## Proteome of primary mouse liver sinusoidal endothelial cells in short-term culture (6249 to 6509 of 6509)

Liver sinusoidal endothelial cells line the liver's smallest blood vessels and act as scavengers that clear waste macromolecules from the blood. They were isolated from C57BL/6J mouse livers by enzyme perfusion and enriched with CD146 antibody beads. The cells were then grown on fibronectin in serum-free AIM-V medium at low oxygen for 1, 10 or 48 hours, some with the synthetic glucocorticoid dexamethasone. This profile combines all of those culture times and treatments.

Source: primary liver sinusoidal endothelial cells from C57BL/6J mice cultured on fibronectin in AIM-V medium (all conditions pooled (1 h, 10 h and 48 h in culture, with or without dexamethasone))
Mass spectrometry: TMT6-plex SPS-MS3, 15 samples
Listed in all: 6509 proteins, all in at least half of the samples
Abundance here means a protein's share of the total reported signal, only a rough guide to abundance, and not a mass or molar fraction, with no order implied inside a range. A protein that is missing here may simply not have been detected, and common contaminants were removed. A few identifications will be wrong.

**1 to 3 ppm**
Gene name	Name
Abcc2	ATP-binding cassette sub-family C member 2
Abhd17a	Alpha/beta hydrolase domain-containing protein 17A
Alas1	5-aminolevulinate synthase, non-specific, mitochondrial
Alox5ap	Arachidonate 5-lipoxygenase-activating protein
Anapc13	Anaphase-promoting complex subunit 13
Apoc3	Apolipoprotein C-III
Arhgap32	Rho GTPase-activating protein 32
Atad2	ATPase family AAA domain-containing protein 2
Aven	Cell death regulator Aven
Bltp3a	Bridge-like lipid transfer protein family member 3A
Brd9	Bromodomain-containing protein 9
Cabin1	Calcineurin-binding protein cabin-1
Carnmt1	Carnosine N-methyltransferase
Casp2	Caspase-2
Ccdc117	Coiled-coil domain-containing protein 117
Ccdc80	Coiled-coil domain-containing protein 80
Ccdc85b	Coiled-coil domain-containing protein 85B
Chst2	Carbohydrate sulfotransferase 2
Csgalnact2	Chondroitin sulfate N-acetylgalactosaminyltransferase 2
Cygb	Cytoglobin
Dcaf11	DDB1- and CUL4-associated factor 11
Dennd2b	DENN domain-containing protein 2B
Dhx32	Putative pre-mRNA-splicing factor ATP-dependent RNA helicase DHX32
Dmac2l	ATP synthase subunit s, mitochondrial
Dmtn	Dematin
Dnmt3a	DNA (cytosine-5)-methyltransferase 3A
Dusp22	Dual specificity protein phosphatase 22
Elk3	ETS domain-containing protein Elk-3
Endod1	Endonuclease domain-containing 1 protein
Epg5	Ectopic P granules protein 5 homolog
F830016B08Rik	Interferon-gamma-inducible GTPase Ifgga4 protein
Fads3	Fatty acid desaturase 3
Fbxw11/Btrc	F-box/WD repeat-containing protein 11
Gabpb2	GA-binding protein subunit beta-2
Galnt10	Polypeptide N-acetylgalactosaminyltransferase 10
Gfap	Glial fibrillary acidic protein
Glt8d1	Glycosyltransferase 8 domain-containing protein 1
Gmip	GEM-interacting protein
Haus3	HAUS augmin-like complex subunit 3
Inpp4b	Type II inositol 3,4-bisphosphate 4-phosphatase
Ip6k1	Inositol hexakisphosphate kinase 1
Leng1	Leukocyte receptor cluster member 1 homolog
Lpin1	Phosphatidate phosphatase LPIN1
Map2k5	Dual specificity mitogen-activated protein kinase kinase 5
Mmtag2	Multiple myeloma tumor-associated protein 2 homolog
Mrpl44	Large ribosomal subunit protein mL44
Nckap5l	Nck-associated protein 5-like
Ncoa2	Nuclear receptor coactivator 2
Neo1	Neogenin
Nfe2l2	Nuclear factor erythroid 2-related factor 2
Nkapd1	NKAP domain containing 1
Nle1	Notchless protein homolog 1
Nsun6	tRNA (cytosine(72)-C(5))-methyltransferase NSUN6
Pcdh12	Protocadherin-12
Pdzk1	Na(+)/H(+) exchange regulatory cofactor NHE-RF3
Psmg3	Proteasome assembly chaperone 3
Psmg4	Proteasome assembly chaperone 4
Pus7l	Pseudouridylate synthase PUS7L
Rab4a	Ras-related protein Rab-4A
Rbm15b	Putative RNA-binding protein 15B
Rmnd1	Required for meiotic nuclear division protein 1 homolog
Rxrb	Retinoic acid receptor RXR-beta
Serpine2	Glia-derived nexin
Sh2b3	SH2B adapter protein 3
Sh3pxd2a	SH3 and PX domain-containing protein 2A
Slc25a19	Solute carrier family 25 (mitochondrial thiamine pyrophosphate carrier), member 19
Slc29a3	Equilibrative nucleoside transporter 3
Slc39a11	Zinc transporter ZIP11
Smad3	Mothers against decapentaplegic homolog 3
Tacc2	Transforming acidic coiled-coil-containing protein 2
Tfcp2	Alpha-globin transcription factor CP2
Thsd1	Thrombospondin type-1 domain-containing protein 1
Tmem147	BOS complex subunit TMEM147
Tmem14c	Transmembrane protein 14C
Tmem252	Transmembrane protein 252
Trim11	E3 ubiquitin-protein ligase TRIM11
Ube2s	Ubiquitin-conjugating enzyme E2 S
Ulk1	Serine/threonine-protein kinase ULK1
Urb1	Nucleolar pre-ribosomal-associated protein 1
Wwp1	NEDD4-like E3 ubiquitin-protein ligase WWP1
Xrcc4	DNA repair protein XRCC4
Zdhhc6	Palmitoyltransferase ZDHHC6

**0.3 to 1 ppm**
Symbol	Protein
Aar2	Protein AAR2 homolog
Aasdhppt	L-aminoadipate-semialdehyde dehydrogenase-phosphopantetheinyl transferase
Abcb4	Phosphatidylcholine translocator ABCB4
Abcc5	ATP-binding cassette sub-family C member 5
Adck5	Uncharacterized aarF domain-containing protein kinase 5
Adgra2	Adhesion G protein-coupled receptor A2
Adh7	All-trans-retinol dehydrogenase [NAD(+)] ADH7
Aldh1l2	Mitochondrial 10-formyltetrahydrofolate dehydrogenase
Amot	Angiomotin
Angptl4	Angiopoietin-related protein 4
Arl2bp	ADP-ribosylation factor-like protein 2-binding protein
Art3	Ecto-ADP-ribosyltransferase 3
B3gat3	Galactosylgalactosylxylosylprotein 3-beta-glucuronosyltransferase 3
Bahd1	Bromo adjacent homology domain-containing 1 protein
Bltp1	Bridge-like lipid transfer protein family member 1
Blzf1	Golgin-45
Bmp6	Bone morphogenetic protein 6
C1qc	Complement C1q subcomponent subunit C
Cacul1	CDK2-associated and cullin domain-containing protein 1
Ccdc97	Coiled-coil domain-containing protein 97
Cep131	Centrosomal protein of 131 kDa
Chchd7	Coiled-coil-helix-coiled-coil-helix domain-containing protein 7
Colec11	Collectin-11
Colgalt2	Procollagen galactosyltransferase 2
Csnk1g2	Casein kinase I isoform gamma-2
Dcaf5	DDB1- and CUL4-associated factor 5
Ddx49	Probable ATP-dependent RNA helicase DDX49
Ddx52	Probable ATP-dependent RNA helicase DDX52
Dennd4a	DENN domain containing 4A
Depdc5	GATOR1 complex protein DEPDC5
Dhps	Deoxyhypusine synthase
Dnaaf10	Dynein axonemal assembly factor 10
Dok2	Docking protein 2
Ecd	Protein ecdysoneless homolog
Eef1akmt4/Eef1akmt4-Ece2	EEF1A lysine methyltransferase 4
Emcn	Endomucin
Epm2aip1	EPM2A-interacting protein 1
Erich1	Glutamate rich 1
Etfrf1	Electron transfer flavoprotein regulatory factor 1
F2	Prothrombin
Fam193a	Protein FAM193A
Fat4	Protocadherin Fat 4
Flnc	Filamin-C
Fra10ac1	Protein FRA10AC1 homolog
Galnt18	Polypeptide N-acetylgalactosaminyltransferase 18
Galnt4	Polypeptide N-acetylgalactosaminyltransferase 4
Gatb	Glutamyl-tRNA(Gln) amidotransferase subunit B, mitochondrial
Gfod2	Glucose-fructose oxidoreductase domain-containing protein 2
Ginm1	Glycoprotein integral membrane protein 1
Gnl3l	Guanine nucleotide-binding protein-like 3-like protein
Gpatch3	G patch domain-containing protein 3
Gpsm1	G-protein-signaling modulator 1
Gtpbp3	5-taurinomethyluridine-[tRNA] synthase subunit GTPB3, mitochondrial
Hectd4	HECT domain E3 ubiquitin protein ligase 4
Hic1	Hypermethylated in cancer 1 protein
Homer1	Homer protein homolog 1
Hus1	Checkpoint protein HUS1
Ift22	Intraflagellar transport protein 22 homolog
Ift25	Intraflagellar transport protein 25 homolog
Ighm	Immunoglobulin heavy constant mu
Igkv9-124	Immunoglobulin kappa chain variable 9-124
Igsf3	Immunoglobulin superfamily member 3
Itfg1	T-cell immunomodulatory protein
Josd2	Josephin-2
Katnal1	Katanin p60 ATPase-containing subunit A-like 1
Kctd21	BTB/POZ domain-containing protein KCTD21
Khnyn	Protein KHNYN
Klf3	Krueppel-like factor 3
Lin9	Protein lin-9 homolog
Lrat	Lecithin retinol acyltransferase
Lrp10	Low-density lipoprotein receptor-related protein 10
Lrp5	Low-density lipoprotein receptor-related protein 5
Lrp6	Low-density lipoprotein receptor-related protein 6
Lsp1	Lymphocyte-specific protein 1
Lyst	Lysosomal-trafficking regulator
Mapkapk3	MAP kinase-activated protein kinase 3
Mblac1	Metallo-beta-lactamase domain-containing protein 1
Mdfic	MyoD family inhibitor domain-containing protein
Med14	Mediator of RNA polymerase II transcription subunit 14
Med9	Mediator of RNA polymerase II transcription subunit 9
Mipep	Mitochondrial intermediate peptidase
Mrpl16	Large ribosomal subunit protein uL16m
Myo1f	Unconventional myosin-If
N4bp3	NEDD4-binding protein 3
Naa40	N-alpha-acetyltransferase 40
Nlrp3	NACHT, LRR and PYD domains-containing protein 3
Noc4l	Nucleolar complex protein 4 homolog
Nsa2	Ribosome biogenesis protein NSA2 homolog
Pars2	Probable proline--tRNA ligase, mitochondrial
Paxip1	PAX-interacting protein 1
Pde8a	High affinity cAMP-specific and IBMX-insensitive 3',5'-cyclic phosphodiesterase 8A
Pex13	Peroxisomal membrane protein PEX13
Pigg	Phosphatidylinositol glycan anchor biosynthesis, class G
Plekha3	Pleckstrin homology domain-containing family A member 3
Plekhg5	Pleckstrin homology domain-containing family G member 5
Plekhh3	Pleckstrin homology domain-containing family H member 3
Pole4	DNA polymerase epsilon subunit 4
Ptprg	Receptor-type tyrosine-protein phosphatase gamma
Qrsl1	Glutamyl-tRNA(Gln) amidotransferase subunit A, mitochondrial
Rapgef6	Rap guanine nucleotide exchange factor (GEF) 6
Rbl2	Retinoblastoma-like protein 2
Rbm34	RNA-binding protein 34
Rbm43	RNA-binding protein 43
Rcan1	Calcipressin-1
Rchy1	RING finger and CHY zinc finger domain-containing protein 1
Rfxap	Regulatory factor X-associated protein
Ric1	Guanine nucleotide exchange factor subunit RIC1
Riok2	Serine/threonine-protein kinase RIO2
Rnf123	E3 ubiquitin-protein ligase RNF123
Rnf125	E3 ubiquitin-protein ligase RNF125
Rnf146	E3 ubiquitin-protein ligase RNF146
Rogdi	Protein rogdi homolog
Rubcn	Run domain Beclin-1-interacting and cysteine-rich domain-containing protein
Schip1/Iqcj-Schip1	Schwannomin-interacting protein 1
Sds	L-serine dehydratase/L-threonine deaminase
Sgf29	SAGA-associated factor 29
Sirt7	NAD-dependent protein deacetylase sirtuin-7
Slc10a6	Sodium-dependent organic anion transporter
Slc1a5	Neutral amino acid transporter B(0)
Slc39a14	Metal cation symporter ZIP14
Slc67a1	Solute carrier family 22 member 18
Snx19	Sorting nexin-19
Sos2	Son of sevenless homolog 2
Src	Proto-oncogene tyrosine-protein kinase Src
Steap1	STEAP1 protein
Tab2	TGF-beta-activated kinase 1 and MAP3K7-binding protein 2
Taf11	Transcription initiation factor TFIID subunit 11
Tango2	Transport and Golgi organization 2 homolog
Tango6	Transport and Golgi organization protein 6 homolog
Tcim	Transcriptional and immune response regulator
Tf	Serotransferrin
Tigd2	Tigger transposable element-derived protein 2
Timm29	Mitochondrial import inner membrane translocase subunit Tim29
Timmdc1	Complex I assembly factor TIMMDC1, mitochondrial
Tmem254	Transmembrane protein 254
Tmem47	Transmembrane protein 47
Tmem50a	Transmembrane protein 50A
Tmem50b	Transmembrane protein 50B
Tor2a	Torsin-2A
Trim24	Transcription intermediary factor 1-alpha
Trmt10a	tRNA methyltransferase 10 homolog A
Tspan6	Tetraspanin-6
Ttc27	Tetratricopeptide repeat protein 27
Uxs1	UDP-glucuronic acid decarboxylase 1
Vps13b	Intermembrane lipid transfer protein VPS13B
Wdr47	WD repeat-containing protein 47
Wdtc1	WD and tetratricopeptide repeats protein 1
Wtip	Wilms tumor protein 1-interacting protein
Zbtb46	Zinc finger and BTB domain-containing protein 46
Zcchc2	Zinc finger CCHC domain-containing protein 2
Zmym3	Zinc finger MYM-type protein 3
Znf131	Zinc finger protein 131
Znf516	Zinc finger protein 516

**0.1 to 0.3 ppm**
Symbol	Protein name
Armc5	Armadillo repeat-containing protein 5
Cdk18	Cyclin-dependent kinase 18
Cdk5rap2	CDK5 regulatory subunit-associated protein 2
Cobll1	Cordon-bleu protein-like 1
Dennd2a	DENN domain-containing protein 2A
Dhcr7	7-dehydrocholesterol reductase
Dnase1l1	Deoxyribonuclease-1-like 1
Gls2	Glutaminase liver isoform, mitochondrial
Hlx	H2.0-like homeobox protein
Kmt2d	Histone-lysine N-methyltransferase 2D
Lrrc8b	Volume-regulated anion channel subunit LRRC8B
Maco1	Macoilin
Miga2	Mitoguardin 2
Mrpl50	Large ribosomal subunit protein mL50
Ncapg2	Condensin-2 complex subunit G2
Ncoa6	Nuclear receptor coactivator 6
Q8BGC1	UPF0489 protein C5orf22 homolog
Ralgapa1	Ral GTPase-activating protein subunit alpha-1
Rnf149	E3 ubiquitin-protein ligase RNF149
Sft2d3	Vesicle transport protein SFT2C
Slc26a2	Sulfate transporter
Slc37a2	Glucose-6-phosphate exchanger SLC37A2
Ssh2	Protein phosphatase Slingshot homolog 2
Txnrd3	Thioredoxin reductase 3
Vezt	Vezatin
Zfp36	mRNA decay activator protein ZFP36